# LPC 17:0

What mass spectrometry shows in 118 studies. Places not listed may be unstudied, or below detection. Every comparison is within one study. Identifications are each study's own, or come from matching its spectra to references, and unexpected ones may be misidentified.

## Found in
- blood plasma (Homo sapiens) — 19 studies
- blood serum (Homo sapiens) — 13 studies
- liver (Mus musculus) — 9 studies
- blood plasma (Mus musculus) — 6 studies
- heart (Mus musculus) — 4 studies
- blood serum (Mus musculus) — 4 studies
- blood plasma (Rattus norvegicus) — 4 studies
- lung (Mus musculus) — 3 studies
- cerebral cortex (Mus musculus) — 3 studies
- blood serum (Rattus norvegicus) — 3 studies
- feces (Homo sapiens) — 2 studies
- ear skin (Mus musculus) — 2 studies
- feces (Mus musculus) — 2 studies
- kidney (Mus musculus) — 2 studies
- skeletal muscle (Mus musculus) — 2 studies
- bone marrow-derived macrophages (Mus musculus) — 2 studies
- lung airways (Mus musculus) — 2 studies
- liver (Rattus norvegicus) — 2 studies
- blood serum (Bos taurus) — 1 study
- blood plasma (Canis lupus familiaris) — 1 study
- mother bulb (Corydalis yanhusuo) — 1 study
- son bulb (Corydalis yanhusuo) — 1 study
- skeletal muscle (Danio rerio) — 1 study
- larva (Danio rerio) — 1 study
- head (Drosophila melanogaster) — 1 study
- fruit (Eriobotrya japonica) — 1 study
- whole body (Haemonchus contortus) — 1 study
- HEK293 cells (Homo sapiens) — 1 study
- dried blood spots (Homo sapiens) — 1 study
- liver (Homo sapiens) — 1 study
- subcutaneous adipose tissue (Homo sapiens) — 1 study
- visceral adipose tissue (Homo sapiens) — 1 study
- melanoma xenograft tumor (Homo sapiens with Mus musculus) — 1 study
- 22Rv1 cells (Homo sapiens) — 1 study
- induced pluripotent stem cells (Homo sapiens) — 1 study
- pluripotent stem cells (Homo sapiens) — 1 study
- definitive endoderm (Homo sapiens) — 1 study
- anterior foregut endoderm (Homo sapiens) — 1 study
- lung progenitor cells (Homo sapiens) — 1 study
- HOG cells (Homo sapiens) — 1 study
- bone (Homo sapiens) — 1 study
- blood (Homo sapiens) — 1 study
- A375 cells (Homo sapiens) — 1 study
- umbilical cord blood plasma (Homo sapiens) — 1 study
- aortic valve (Homo sapiens) — 1 study
- U2OS cells (Homo sapiens) — 1 study
- MCF-7 cells (Homo sapiens) — 1 study
- A549 cells (Homo sapiens) — 1 study
- peritoneal fluid (Homo sapiens) — 1 study
- Hep3B cells (Homo sapiens) — 1 study
- RCC4 cells (Homo sapiens) — 1 study
- HT-1080 cells (Homo sapiens) — 1 study
- liver (Macaca fascicularis) — 1 study
- hepatic portal vein serum (Macaca fascicularis) — 1 study
- blood plasma (Mesocricetus auratus) — 1 study
- brain (Mesocricetus auratus) — 1 study
- C2C12 cells (Mus musculus) — 1 study
- adrenal gland (Mus musculus) — 1 study
- brain (Mus musculus) — 1 study
- brown adipose tissue (Mus musculus) — 1 study
- small intestine (Mus musculus) — 1 study
- testis (Mus musculus) — 1 study
- white adipose tissue (Mus musculus) — 1 study
- sciatic nerve (Mus musculus) — 1 study
- epididymal adipose tissue (Mus musculus) — 1 study
- cecum (Mus musculus) — 1 study
- cecum (Mus musculus with Bacteroides thetaiotaomicron) — 1 study
- basal ganglia (Mus musculus) — 1 study
- cerebellum (Mus musculus) — 1 study
- hippocampus (Mus musculus) — 1 study
- hypothalamus (Mus musculus) — 1 study
- medulla (Mus musculus) — 1 study
- midbrain (Mus musculus) — 1 study
- olfactory bulb (Mus musculus) — 1 study
- pons (Mus musculus) — 1 study
- thalamus (Mus musculus) — 1 study
- retina (Mus musculus) — 1 study
- cecal contents (Mus musculus) — 1 study
- cecal contents (Mus musculus with Eggerthella lenta) — 1 study
- large intestine contents (Mus musculus) — 1 study
- large intestine contents (Mus musculus with Eggerthella lenta) — 1 study
- small intestine contents (Mus musculus) — 1 study
- small intestine contents (Mus musculus with Eggerthella lenta) — 1 study
- lung (Mus musculus with Mycobacterium tuberculosis) — 1 study
- adipose tissue (Mus musculus) — 1 study
- inguinal adipose tissue (Mus musculus) — 1 study
- perigonadal adipose tissue (Mus musculus) — 1 study
- heart ventricle (Mus musculus) — 1 study
- liver tumor (Mus musculus) — 1 study
- mPDAC1 cells (Mus musculus) — 1 study
- pancreatic cancer cells (Mus musculus) — 1 study
- CD4+ T cells (Mus musculus) — 1 study
- white adipose tissue (Myotis lucifugus) — 1 study
- blood serum (Oncorhynchus mykiss) — 1 study
- gill (Palaemon serratus) — 1 study
- gonad (Palaemon serratus) — 1 study
- hepatopancreas (Palaemon serratus) — 1 study
- nervous gland (Palaemon serratus) — 1 study
- muscle (Palaemon serratus) — 1 study
- fruit (Phoenix dactylifera) — 1 study
- fruit (Prunus armeniaca) — 1 study
- hippocampus (Rattus norvegicus) — 1 study
- gastrocnemius muscle (Rattus norvegicus) — 1 study
- heart (Rattus norvegicus) — 1 study
- kidney (Rattus norvegicus) — 1 study
- lung (Rattus norvegicus) — 1 study
- brown adipose tissue (Rattus norvegicus) — 1 study
- white adipose tissue (Rattus norvegicus) — 1 study
- adult female worms (Schistosoma mansoni) — 1 study
- feces (microbial community with Homo sapiens) — 1 study

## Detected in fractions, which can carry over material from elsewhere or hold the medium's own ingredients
- endometrial mesenchymal stem cells, culture medium (Homo sapiens) — 1 study
- skeletal muscle, mitochondria (Homo sapiens) — 1 study
- heart, mitochondria (Mus musculus) — 1 study
- skeletal muscle, mitochondria (Mus musculus) — 1 study
- blood plasma, lipoprotein fractions (Mus musculus) — 1 study
- kidney cortex, mitochondria (Rattus norvegicus) — 1 study

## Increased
- pansteatitis vs healthy, in males [adipose tissue of wild-caught male Mozambique tilapia from Loskop Dam]: 2.7× (n=9)
- fibrotic vs mildly diseased section [tricuspid aortic valve tissue from female patients with fibro-calcific aortic valve disease]: 3.8× (n=6)
- calcific vs mildly diseased section [tricuspid aortic valve tissue from female patients with fibro-calcific aortic valve disease]: 5.4× (n=6)
- calcific vs mildly diseased section [tricuspid aortic valve tissue from male patients with fibro-calcific aortic valve disease]: 2.3× (n=8)
- calcific vs mildly diseased section [bicuspid aortic valve tissue from male patients with fibro-calcific aortic valve disease]: 4× (n=4)
- TLR4 ligand (48 h) vs untreated [bone marrow-derived macrophages from C57BL/6J mice]: 2.1× (n=4)
- TLR4 ligand (48 h) vs untreated, in MyD88 knockout [bone marrow-derived macrophages from C57BL/6J mice]: 2.3× (n=4)
- TLR4 ligand plus interferon-gamma vs untreated [bone marrow-derived macrophages from C57BL/6J mice, wild-type]: 1.6× (n=4)
- TLR4 ligand plus interferon-gamma vs untreated, in IFNAR knockout cells [bone marrow-derived macrophages from C57BL/6J mice, IFNAR knockout]: 1.8× (n=4)
- Spade vs wild type at 10 weeks [ear skin of mice at 10 weeks of age]: 1.6× (n=3)
- male vs female gonads [gonads of adult male Palaemon serratus prawns vs gonads of adult female Palaemon serratus prawns]: 7.5× (n=10)
- infarct region 3 h after ischemia/reperfusion vs sham control [left ventricle heart tissue of mice]: 2.3× (n=6)
- infarct region 24 h after ischemia/reperfusion vs sham control [left ventricle heart tissue of mice]: 2.6× (n=6)
- infarct region 3 days after ischemia/reperfusion vs sham control [left ventricle heart tissue of mice]: 1.7× (n=6)
- maturity period vs expansion period [mother bulbs of field-grown Corydalis yanhusuo]: 2.8× (n=3)
- Babesia divergens infection vs uninfected [human A+ erythrocyte cultures (pellets)]: 2.5× (n=4)
- 8 weeks of endurance training vs sedentary control [white adipose tissue of adult male F344 rats]: 2.2× (n=5)

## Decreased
- diet-induced obesity vs lean [blood plasma of male Wistar rats]: 2.2× (n=4)
- alkylglycerol diet vs standard chow, in dilated cardiomyopathy [blood plasma of 26-week-old female mice]: 1.7× (n=7)
- alkylglycerol diet vs standard chow, in non-transgenic mice [blood plasma of 26-week-old female mice]: 1.6× (n=11)
- trifluoroacetate vs PBS vehicle [blood plasma of female LDLr-/- mice]: 1.5× (n=10)
- diet-induced obesity vs lean [blood serum of male Wistar rats]: 3.2× (n=5)
- gallstone disease with Liver-Gallbladder Damp-Heat syndrome vs healthy [serum of adult humans with gallstone disease vs serum of adult humans]: 1.9× (n=28)
- skeletonised bone after 219-872 days outdoors vs fresh bone before placement [anterior midshaft tibial cortical bone of human female body donors]: 70× (n=4)
- LPS plus IFNγ vs untreated [bone marrow-derived macrophages from mice]: 4.9× (n=4)
- Th17 conditions vs no added cytokines, wild type [in vitro differentiated CD4+ T cells from wild-type C57BL/6 mice]: 2.3× (n=3)
- age 24 months vs birth [feces of infants and young children]: 9.3× (n=40)
- transverse aortic constriction vs sham, in Pla2g6 wild-type mice [hearts of adult male C57BL/6J mice]: 1.6× (n=4)
- ndufs2-/- vs wild type [whole 7-day-old zebrafish larvae]: 9.5× (n=3)
- lipid-depleted vs lipid-replete serum, in RPMI [KrasG12D; Trp53-null mouse pancreatic ductal adenocarcinoma cells (mPDAC1) cultured in RPMI-1640]: 1.8× (n=3)

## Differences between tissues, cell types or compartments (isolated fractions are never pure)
- son bulb vs mother bulb, expansion period [Corydalis yanhusuo]: 1.7× higher (n=3)